== EHHADH Enoyl-CoA hydratase in Oryctolagus cuniculus [G1T2T5] ==

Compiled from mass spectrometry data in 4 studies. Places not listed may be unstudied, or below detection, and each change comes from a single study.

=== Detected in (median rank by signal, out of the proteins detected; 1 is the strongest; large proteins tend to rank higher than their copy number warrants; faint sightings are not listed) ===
- liver (Oryctolagus cuniculus with Rabbit haemorrhagic disease virus)  #90 of 1200 (1 study)
- liver  #120 of 800 (3 studies, 100 to 130)
- heart left ventricle  #1400 of 4300 (1 study)